**Small-molecule profile of mouse liver (C57BL/6, vehicle-treated) by GC-MS**

C57BL/6 mice were dosed daily with vehicle (PBS) for two weeks as the control arm of a study on the kinase inhibitors sunitinib, which mainly blocks VEGF and PDGF receptors, and erlotinib, which blocks the EGF receptor. Liver pieces were homogenized in acetonitrile–water with formic acid and precipitated with methanol. Carbonyl groups were protected with methoxyamine, and the metabolites were made volatile by trimethylsilylation for untargeted gas chromatography–mass spectrometry. Many features can only be assigned to a compound class or to one of two candidate structures, such as a generic hexose or sugar acid.

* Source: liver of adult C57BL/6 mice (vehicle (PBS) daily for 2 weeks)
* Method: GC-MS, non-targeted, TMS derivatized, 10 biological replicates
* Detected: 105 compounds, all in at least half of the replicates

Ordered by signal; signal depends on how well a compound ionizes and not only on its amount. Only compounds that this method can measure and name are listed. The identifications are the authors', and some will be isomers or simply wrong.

* Hexose
* Phosphoric acid
* Cholesterol
* Lactic acid
* Stearic acid
* Palmitic acid
* Urea
* Glycerol 3-phosphate
* myo-Inositol
* Succinic acid
* Dehydroascorbic acid or 2-Oxoglutaric acid
* Glycine
* Glutamine
* Spermidine
* Glutamic acid
* Lysine
* 2-Aminoadipic acid
* Malic acid
* Campesterol
* Alanine
* Sugar acid
* Ornithine
* 3-Hydroxybutyric acid
* Hexitol
* Hypotaurine
* Adenosine or Inosine
* Aspartic acid
* Valine
* Benzoic acid
* Serine
* Aminomalonic acid
* Squalene
* beta-Sitosterol
* Threonine
* Taurine; seen in 7 of 10
* AMP
* Tyrosine
* 1,5-Anhydroglucitol
* Phenylalanine
* Myristic acid or Pentadecanol
* Fumaric acid
* Leucine or Isoleucine
* Phosphoethanolamine
* Arachidonic acid or Eicosapentaenoic acid
* Proline; seen in 9 of 10
* Linoleic acid
* Methylphosphate
* 2-Hydroxypyridine
* Disaccharide
* Nicotinamide
* Heptadecanoic acid or Octadecanol
* Hexose phosphate; seen in 9 of 10
* Dehydroalanine
* Adenine; seen in 6 of 10
* Uric acid
* Aldopentose
* UMP; seen in 8 of 10
* Oleic acid
* 3-Aminoisobutyric acid or beta-Alanine
* Inosine or Adenosine; seen in 7 of 10
* Asparagine; seen in 8 of 10
* Docosahexaenoic acid; seen in 9 of 10
* Glyceric acid
* Glyoxylic acid; seen in 9 of 10
* alpha-Tocopherol
* Arachidic acid or 1-Heneicosanol
* Threonic acid
* Inositol 2-phosphate; seen in 6 of 10
* Homoserine
* 6-Hydroxynicotinic acid
* Pyruvic acid
* Uridine
* Hexuronic acid
* Palmitoleic acid; seen in 8 of 10
* Putrescine
* Hexosamine
* Pentitol
* Hypoxanthine; seen in 9 of 10
* Trisaccharide; seen in 8 of 10
* Ketohexose; seen in 9 of 10
* Methionine; seen in 9 of 10
* Hexanoic acid or Glycolic acid; seen in 8 of 10
* Erythritol or Threitol
* Lauric acid
* Methylthioadenosine
* Spermine; seen in 8 of 10
* Ketopentose 5-phosphate; seen in 8 of 10
* 6-Methyluracil or Thymine; seen in 9 of 10
* Ethanolamine
* Pantothenic acid; seen in 8 of 10
* N-Methylalanine or 2-Aminobutyric acid or N-Ethylglycine
* 2-Hydroxybutyric acid
* Pyrrole-2-carboxylic acid; seen in 6 of 10
* FA 9:0
* Erythronic acid
* 2-Hydroxyglutaric acid; seen in 9 of 10
* Threonic acid or Erythronic acid; seen in 6 of 10
* Pentonic acids
* 1-Eicosanol or Nonadecanoic acid
* Uracil; seen in 9 of 10
* Decanoic acid; seen in 6 of 10
* Malonic acid
* gamma-Tocopherol; seen in 8 of 10
* Maleic acid; seen in 8 of 10
* Sphingosine; seen in 6 of 10

Hexose, cholesterol, lactic acid, glycerol 3-phosphate and saturated fatty acids lead the profile, as expected for a tissue that stores glycogen and makes lipids and sterols. Urea and ornithine are prominent, consistent with the liver's urea cycle. Phosphoric acid ranks highly, but some of it may come from phosphorylated metabolites breaking down during derivatization rather than from free phosphate in the tissue.